Plasmodium falciparum day-5 gametocytes: GD1 knockout versus wild type (1 to 241 of 723)

Gametocytes, the sexual stage needed for transmission to mosquitoes, were grown in cultured human red blood cells and sampled on day 5 of development. GD1 is a ZFP36-family RNA-binding protein that keeps gametocyte transcripts translationally repressed until needed. The GID/CTLH E3 ubiquitin ligase controls its level by targeting it for ubiquitination. Parasites lacking GD1 were compared with wild type.

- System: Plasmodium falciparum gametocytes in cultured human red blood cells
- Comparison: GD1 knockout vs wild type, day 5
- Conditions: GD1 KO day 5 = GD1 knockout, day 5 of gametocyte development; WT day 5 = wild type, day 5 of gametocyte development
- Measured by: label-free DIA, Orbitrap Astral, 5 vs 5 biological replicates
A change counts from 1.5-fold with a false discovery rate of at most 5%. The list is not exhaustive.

Of 4329 proteins compared, 190 were higher and 533 lower in “GD1 KO day 5” than in “WT day 5”.

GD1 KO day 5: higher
Uncharacterized protein (PF3D7_0528900): 5.7x, q=0.001; Early transcribed membrane protein 14.2 (PF3D7_1476100): 4.4x, q=2e-05; PH domain-containing protein, putative (PF3D7_0904200): 3.6x, q=1e-09; 3-oxoacyl-[acyl-carrier-protein] reductase (PF3D7_0922900): 3.5x, q=4e-09; Uncharacterized protein (PF3D7_0506300): 3.5x, q=0.002; Dihydrolipoamide acetyltransferase component of pyruvate dehydrogenase complex (PF3D7_1020800): 3.4x, q=3e-07; MSP7-like protein (PF3D7_1334400): 3.3x, q=5e-05; Upregulated in late gametocytes ULG8 (PF3D7_1234700): 3.2x, q=6e-09; Lysophospholipase, putative (PF3D7_1476800): 3.2x, q=1e-06; Glycerol-3-phosphate 1-O-acyltransferase (PF3D7_1318200): 3.2x, q=0.01; Uncharacterized protein (PF3D7_1034100): 3.1x, q=0.0006; Succinate dehydrogenase assembly factor 4, mitochondrial (PF3D7_1215600): 3x, q=0.002; Uncharacterized protein (PF3D7_0722800): 3x, q=6e-06; Uncharacterized protein (PF3D7_1461700): 2.9x, q=0.001; Syntaxin, Qa-SNARE family (PF3D7_1432000): 2.9x, q=1e-05; Pyruvate dehydrogenase E1 component subunit alpha (PF3D7_1124500): 2.9x, q=1e-08; Beta-ketoacyl-ACP synthase III (PF3D7_0211400): 2.9x, q=2e-05; GDP-fucose protein O-fucosyltransferase 2 (PF3D7_0909200): 2.8x, q=6e-07; Dihydrolipoyl dehydrogenase, apicoplast (PF3D7_0815900): 2.7x, q=2e-07; Uncharacterized protein (PF3D7_0925100): 2.7x, q=8e-06; Acyl-CoA synthetase (PF3D7_1479000): 2.6x, q=3e-06; SUN domain-containing protein (PF3D7_0521400): 2.6x, q=5e-08; Enoyl-acyl carrier reductase (PF3D7_0615100): 2.5x, q=6e-09; PH domain-containing protein (PF3D7_0825800): 2.4x, q=5e-05; Apicoplast import protein Tic20, putative (PF3D7_1144700): 2.4x, q=0.0003; Liver merozoite formation protein, putative (PF3D7_0602300): 2.4x, q=0.0002; Apicoplast ribosomal protein L29, putative (PF3D7_1208000): 2.4x, q=1e-06.
PF3D7_1411400: 2.3x, q=9e-08; Plasmepsin VI (PF3D7_0311700): 2.3x, q=0.003; Ribosomal protein L12, mitochondrial, putative (PF3D7_0212200): 2.3x, q=5e-07; Perforin-like protein 4 (PF3D7_0819400): 2.3x, q=0.0004; Plasmodium RESA N-terminal domain-containing protein (PF3D7_1252700): 2.3x, q=1e-05; Lipoyl synthase, apicoplast (lipA): 2.3x, q=5e-05; Zinc finger protein, putative (PF3D7_1019300): 2.3x, q=6e-06; Mitochondrial inner membrane magnesium transporter MIT1 (MIT1): 2.2x, q=1e-06; DNA mismatch repair protein MSH2, putative (PF3D7_1427500): 2.2x, q=6e-08; Thioredoxin-like protein, putative (PF3D7_0529100): 2.2x, q=0.001; Transcription factor, putative (PF3D7_0407300): 2.1x, q=5e-05; Acetyl-CoA carboxylase (PF3D7_1469600): 2.1x, q=1e-08; Kinesin-5 (PF3D7_0317500): 2x, q=1e-07; Merozoite surface protein 6 (PF3D7_1035100): 2x, q=0.0009; Pyruvate dehydrogenase E1 component subunit beta (PF3D7_1446400): 2x, q=0.02; Uncharacterized protein (PF3D7_1321900): 2x, q=2e-06; VAR2CSA uORF (PF3D7_1200610): 2x, q=0.02; Uncharacterized protein (PF3D7_1415600): 2x, q=2e-06; Uncharacterized protein (PF3D7_1114600): 2x, q=0.0002; Sporozoite invasion-associated protein 1 (PF3D7_0408600): 2x, q=2e-06; Inner membrane complex suture component, putative (PF3D7_1341500): 2x, q=3e-05; Ubiquitin-protein ligase, putative (PF3D7_0313100): 2x, q=4e-06; 1-deoxy-D-xylulose-5-phosphate synthase (PF3D7_1337200): 2x, q=6e-08; ATPase, putative (PF3D7_1112600): 2x, q=0.0006; Early transcribed membrane protein 10.1 (PF3D7_1001500): 2x, q=0.003; Uncharacterized protein (PF3D7_1022200): 2x, q=0.01; Glycerol-3-phosphate dehydrogenase [NAD(+)] (PF3D7_1114800): 1.9x, q=2e-05.
Cyclin-dependent kinase 2 homolog (PF3D7_1337100): 1.9x, q=8e-07; Asparagine-rich protein, putative (PF3D7_1231800): 1.9x, q=1e-05; DNA mismatch repair protein (PF3D7_0505500): 1.9x, q=9e-09; Uncharacterized protein (PF3D7_1477400): 1.9x, q=0.004; Serine repeat antigen 2 (PF3D7_0207900): 1.9x, q=0.001; UDP-N-acetylglucosamine transferase subunit ALG14 (PF3D7_0211600): 1.9x, q=0.004; Histone-lysine N-methyltransferase, H3 lysine-4 specific (PF3D7_1221000): 1.9x, q=9e-09; Condensin complex subunit 2 (PF3D7_1304000): 1.9x, q=3e-07; CRA domain-containing protein, putative (PF3D7_0830400): 1.8x, q=1e-05; Malonyl CoA-acyl carrier protein transacylase (PF3D7_1312000): 1.8x, q=0.0003; Uncharacterized protein (PF3D7_0920400): 1.8x, q=2e-05; Aquaporin, putative (PF3D7_0810400): 1.8x, q=0.001; 3-hydroxyacyl-[acyl-carrier-protein] dehydratase (PF3D7_1323000): 1.8x, q=0.004; Glutathione peroxidase (PF3D7_1212000): 1.8x, q=2e-05; Ribosome-recycling factor (PF3D7_0208600): 1.8x, q=0.003; Cation diffusion facilitator family protein, putative (PF3D7_0715900): 1.8x, q=0.0003; Plasmodium RESA N-terminal domain-containing protein (PF3D7_1016800): 1.8x, q=0.0006; Merozoite organizing protein (PF3D7_0917000): 1.8x, q=3e-07; Uncharacterized protein (PF3D7_0815500): 1.8x, q=5e-05; PIN domain-containing protein (PF3D7_1225300): 1.8x, q=0.04; RNA-binding protein, putative (PF3D7_1022000): 1.8x, q=5e-07; LCCL domain-containing protein (PF3D7_0903800): 1.8x, q=0.0003; Uncharacterized protein (PF3D7_0423000): 1.8x, q=5e-07; VAC14 domain-containing protein, putative (PF3D7_1225700): 1.8x, q=1e-08; ATP-dependent zinc metalloprotease FTSH 1 (PF3D7_1239700): 1.8x, q=2e-08; Uncharacterized protein (PF3D7_1360300): 1.8x, q=2e-08; SSD domain-containing protein (PF3D7_1445800): 1.8x, q=6e-06.
Spindle assembly abnormal protein 4, putative (PF3D7_1458500): 1.8x, q=6e-08; Early transcribed membrane protein 11.2 (PF3D7_1102800): 1.7x, q=2e-05; Uncharacterized protein (PF3D7_0310900): 1.7x, q=1e-06; Uncharacterized protein (PF3D7_0825000): 1.7x, q=3e-07; Cytoskeleton associated protein, putative (PF3D7_0708000): 1.7x, q=2e-05; DNA endonuclease activator Ctp1 C-terminal domain-containing protein (PF3D7_1031300): 1.7x, q=4e-07; Putative vacuolar protein sorting-associated protein 60 (VPS60): 1.7x, q=0.02; Uncharacterized protein (PF3D7_1349600): 1.7x, q=2e-07; Cg7 protein (PF3D7_0709400): 1.7x, q=1e-06; Uncharacterized protein (PF3D7_0408100): 1.7x, q=0.0002; K Homology domain-containing protein (PF3D7_1359600): 1.7x, q=7e-06; Uncharacterized protein (PF3D7_0828300): 1.7x, q=6e-06; Triosephosphate isomerase (PF3D7_0318800): 1.7x, q=0.03; DnaJ protein, putative (PF3D7_0523400): 1.7x, q=5e-09; 50S ribosomal protein L12, apicoplast, putative (PF3D7_0524600): 1.7x, q=2e-05; DNA-(apurinic or apyrimidinic site) endonuclease (APE1): 1.7x, q=4e-05; Uncharacterized protein (PF3D7_1474000): 1.7x, q=6e-09; NifU-like scaffold protein (NifU): 1.7x, q=0.003; DNA topoisomerase 2 (PF3D7_1239500): 1.7x, q=2e-06; Uncharacterized protein (PF3D7_0911200): 1.7x, q=6e-06; Plasmodium RESA N-terminal domain-containing protein (PF3D7_1016600): 1.7x, q=0.0006; Dynamin N-terminal domain-containing protein (PF3D7_0821000): 1.7x, q=3e-08; DnaJ protein, putative (PF3D7_1136800): 1.7x, q=0.0003; DNA repair and recombination protein RAD54, putative (PF3D7_0803400): 1.7x, q=8e-06; Esterase, putative (PF3D7_1038900): 1.7x, q=9e-06; Uncharacterized protein (PF3D7_1224700): 1.7x, q=0.005; Iron-sulfur cluster assembly protein SufA (SufA): 1.7x, q=0.009.
RNA helicase (PF3D7_1227100): 1.7x, q=1e-07; Major facilitator superfamily domain-containing protein, putative (PF3D7_1440800): 1.7x, q=0.0008; Apical merozoite protein (PF3D7_0419700): 1.7x, q=7e-06; Ubiquitin-conjugating enzyme E2, putative (PF3D7_1033900): 1.7x, q=0.01; Asparagine-rich antigen (PF3D7_0817300): 1.7x, q=8e-05; Uncharacterized protein (PF3D7_1122500): 1.7x, q=6e-06; Uncharacterized protein (PF3D7_1447100): 1.7x, q=0.05.

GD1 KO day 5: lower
Zinc finger protein, putative (PF3D7_0927200): 25x, q=9e-11; OST-HTH associated domain protein, putative (PF3D7_1438800): 24x, q=5e-13; Gamete egress and sporozoite traversal protein, putative (PF3D7_1449000): 19x, q=6e-11; Osmiophilic body protein G377 (PF3D7_1250100): 15x, q=4e-12; RING-type domain-containing protein (PF3D7_1345000): 12x, q=1e-06; Uncharacterized protein (PF3D7_0311000): 12x, q=6e-07; Uncharacterized protein (PF3D7_0801400): 12x, q=2e-11; Dipeptidyl peptidase 1 (PF3D7_1247800): 12x, q=2e-06; Perforin-like protein 2 (PF3D7_1216700): 11x, q=3e-10; Oocyst capsule protein Cap380 (PF3D7_0320400): 9.8x, q=1e-10; PIH1 domain-containing protein, putative (PF3D7_0931700): 9.7x, q=9e-05; Ookinete surface protein PIMMS43 (PIMMS43): 9.5x, q=2e-11; ABC transporter G family member 2 (PF3D7_1426500): 9.1x, q=7e-13; Uncharacterized protein (PF3D7_0313600): 8.7x, q=9e-12; ATP-dependent 6-phosphofructokinase (PF3D7_1128300): 8.3x, q=9e-09; Secreted ookinete protein, putative (PF3D7_0513700): 7.9x, q=4e-12; Dynein light chain Tctex-type, putative (PF3D7_1114000): 7.7x, q=0.0006; Gametocyte surface protein P230 (PFS230): 7.5x, q=5e-13; Uncharacterized protein (PF3D7_0312900): 6.5x, q=2e-05; Gametocyte surface protein P45/48 (PF45/48): 6.4x, q=5e-13; Plasmepsin 8 (PF3D7_1465600): 6.2x, q=8e-05; LCCL domain-containing protein (PF3D7_1451600): 6.1x, q=9e-10; PhIL1 interacting protein PIP2 (PF3D7_1431100): 6x, q=3e-12; MORN repeat protein, putative (PF3D7_1306500): 5.7x, q=5e-13; WD repeat-containing protein 65, putative (PF3D7_1406500): 5.6x, q=1e-06; nucleoside-diphosphate kinase (PF3D7_0605600): 5.6x, q=0.0004; Uncharacterized protein (PF3D7_1339000): 5.6x, q=1e-08; Enkurin domain-containing protein, putative (PF3D7_1466600): 5.6x, q=5e-09; Uncharacterized protein (PF3D7_0824000): 5.6x, q=8e-08.
Dynein intermediate chain, putative (PF3D7_1426300): 5.6x, q=9e-05; Apicoplast calcium binding protein 1 (PF3D7_1329700): 5.5x, q=9e-11; PhIL1 interacting protein PIP3 (PF3D7_1430800): 5.5x, q=3e-12; E1-E2 ATPase, putative (PF3D7_1348800): 5.4x, q=3e-10; Generative cell specific-1/HAP2 domain-containing protein (PF3D7_0816300): 5.4x, q=0.0004; Uncharacterized protein (PF3D7_1023700): 5.3x, q=4e-08; GAS8-like protein, putative (PF3D7_1242400): 5.3x, q=6e-05; Calmodulin, putative (PF3D7_1418300): 5.3x, q=2e-09; Uncharacterized protein (PF3D7_0408200): 5.2x, q=1e-10; Uncharacterized protein (PF3D7_0805100): 5.1x, q=5e-12; Leucine-rich repeat protein (PF3D7_1401900): 5.1x, q=0.01; Zinc finger protein, putative (PF3D7_0602000): 5.1x, q=4e-11; Zinc finger protein, putative (PF3D7_1220000): 5.1x, q=8e-08; Uncharacterized protein (PF3D7_0909100): 5x, q=0.0001; CCR4-NOT transcription complex subunit 1, putative (PF3D7_1103800): 4.9x, q=1e-11; Uncharacterized protein (PF3D7_0318400): 4.9x, q=6e-06; Uncharacterized protein (PF3D7_0515600): 4.8x, q=2e-09; Zinc finger protein, putative (PF3D7_1358600): 4.8x, q=6e-11; Male gametocyte surface protein P230p (PFS230P): 4.8x, q=5e-07; Uncharacterized protein (PF3D7_0825900): 4.7x, q=9e-11; Major facilitator superfamily-related transporter, putative (PF3D7_0104700): 4.5x, q=4e-06; Cilia- and flagella-associated protein 52 (PF3D7_1348700): 4.5x, q=7e-07; PIH1 domain-containing protein, putative (PF3D7_1235000): 4.5x, q=4e-07; RNA helicase (PF3D7_0320800): 4.4x, q=3e-11; Uncharacterized protein (PF3D7_0619300): 4.4x, q=4e-10; Inner membrane complex sub-compartment protein 1 (PF3D7_1011000): 4.4x, q=8e-09; Early transcribed membrane protein 8 (PF3D7_0829600): 4.3x, q=3e-10; Uncharacterized protein (PF3D7_1319000): 4.3x, q=8e-08; Stripes inner membrane complex protein, putative (PF3D7_0510300): 4.2x, q=2e-10.
SUN domain-containing protein, putative (PF3D7_1215100): 4.2x, q=5e-12; Stripes inner membrane complex protein (PF3D7_0907500): 4.1x, q=3e-11; Uncharacterized protein (PF3D7_0418000): 4.1x, q=5e-06; Uncharacterized protein (PF3D7_1327300): 4.1x, q=2e-12; Kelch domain-containing protein, putative (PF3D7_1131600): 4x, q=5e-12; Uncharacterized protein (PF3D7_1108100): 4x, q=4e-09; Uncharacterized protein (PF3D7_0502500): 4x, q=4e-09; non-specific serine/threonine protein kinase (PF3D7_0719200): 4x, q=1e-07; Uncharacterized protein (PF3D7_0614600): 3.9x, q=0.03; Uncharacterized protein (PF3D7_0819800): 3.9x, q=0.005; GAS8-like protein, putative (PF3D7_0624900): 3.9x, q=4e-05; Microgamete surface protein MiGS, putative (PF3D7_1234400): 3.9x, q=3e-10; Uncharacterized protein (PF3D7_1341700): 3.9x, q=4e-06; Nuclear fusion protein, putative (PF3D7_1363800): 3.9x, q=5e-07; Uncharacterized protein (PF3D7_0521900): 3.8x, q=2e-08; Kinesin, putative (PF3D7_1245600): 3.8x, q=2e-09; Uncharacterized protein (PF3D7_1112900): 3.8x, q=0.001; Uncharacterized protein (PF3D7_0933100): 3.7x, q=2e-07; LCCL domain-containing protein (PF3D7_0109100): 3.7x, q=6e-11; Uncharacterized protein (PF3D7_0421700): 3.7x, q=2e-05; Uncharacterized protein (PF3D7_1367300): 3.7x, q=6e-05; RING zinc finger protein, putative (PF3D7_1405700): 3.6x, q=5e-07; Uncharacterized protein (PF3D7_1336300): 3.5x, q=4e-06; Trailer hitch homolog, putative (PF3D7_1474900): 3.5x, q=1e-05; PhIL1 interacting protein PIP1 (PF3D7_1355600): 3.5x, q=1e-10; Cilia- and flagella-associated protein 251 (PF3D7_0905600): 3.5x, q=4e-07; Uncharacterized protein (PF3D7_1215700): 3.5x, q=4e-07; RuvB-like helicase (PF3D7_0809700): 3.5x, q=9e-08; Uncharacterized protein (PF3D7_0521100): 3.5x, q=3e-05.
Photosensitized INA-labeled protein PHIL1 (PF3D7_0109000): 3.4x, q=1e-10; Sperm-specific protein Don juan (PF3D7_1413200): 3.4x, q=3e-09; Uncharacterized protein (PF3D7_0309100): 3.4x, q=9e-07; RING zinc finger protein, putative (PF3D7_0607200): 3.4x, q=9e-11; Uncharacterized protein (PF3D7_1112700): 3.4x, q=0.0003; Plasmodium RESA N-terminal domain-containing protein (PF3D7_0115100): 3.4x, q=2e-08; 3'-5' exonuclease (PF3D7_0105900): 3.4x, q=6e-06; Uncharacterized protein (PF3D7_1348400): 3.4x, q=6e-11; Uncharacterized protein (PF3D7_1011500): 3.3x, q=5e-11; Uncharacterized protein (PF3D7_1416400): 3.3x, q=2e-08; Uncharacterized protein (PF3D7_0603900): 3.3x, q=5e-09; RING zinc finger protein, putative (PF3D7_0209700): 3.3x, q=0.02; Uncharacterized protein (PF3D7_0217000): 3.3x, q=0.001; Uncharacterized protein (PF3D7_1359500): 3.2x, q=0.002; Protein CAF40, putative (PF3D7_0507600): 3.2x, q=3e-10; ATP synthase subunit C, putative (PF3D7_0705900): 3.2x, q=0.01; Dynein axonemal light chain 1 (PF3D7_0822500): 3.2x, q=0.002; Uncharacterized protein (PF3D7_1462600): 3.1x, q=0.0009; Uncharacterized protein (PF3D7_0608600): 3.1x, q=2e-08; LCCL/lectin adhesive-like protein 1 (PF3D7_1407000): 3.1x, q=3e-10; Metacaspase-3 (MCA3): 3.1x, q=3e-11; Microtubule-associated protein RP/EB family, putative (PF3D7_0307300): 3.1x, q=9e-11; Uncharacterized protein (PF3D7_1037900): 3x, q=0.005; Asparagine-rich antigen Pfa35-2 (PF3D7_0105700): 3x, q=1e-08; Inner membrane complex protein (PF3D7_1345600): 2.9x, q=1e-06; cGMP-specific 3',5'-cyclic phosphodiesterase alpha (PDEalpha): 2.9x, q=3e-10; Uncharacterized protein (PF3D7_1420100): 2.9x, q=1e-07; Zinc finger protein, putative (PF3D7_0522900): 2.9x, q=4e-09; mRNA-binding protein PUF1 (PF3D7_0518700): 2.9x, q=3e-11.

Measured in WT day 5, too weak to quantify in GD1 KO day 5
Calmodulin binding protein (PF3D7_1110800): 5/5 replicates; Thioredoxin-like associated protein 2, putative (PF3D7_1034300): 5/5 replicates; Radial spoke head protein, putative (PF3D7_1104600): 5/5 replicates; Uncharacterized protein (PF3D7_0315700): 5/5 replicates; Uncharacterized protein (PF3D7_1318500): 5/5 replicates; Ankyrin-repeat protein, putative (PF3D7_0825100): 4/5 replicates; Meiotic nuclear division protein 1, putative (PF3D7_1461500): 4/5 replicates; Dynein regulatory complex protein 1 C-terminal domain-containing protein (PF3D7_1403400): 5/5 replicates; WD repeat-containing protein, putative (PF3D7_1212300): 5/5 replicates; Dynein intermediate chain, putative (PF3D7_0922000): 4/5 replicates.

Proteins of mature gametocytes and gametes are lower in the knockout, including the surface proteins P230 and P45/48, osmiophilic body protein G377 and perforin-like protein 2. Several axonemal proteins were detected only in wild type. Apicoplast fatty-acid and pyruvate dehydrogenase enzymes are higher, and because wild-type gametocytes at an earlier day partly resemble the knockout, some of the difference may reflect slower maturation.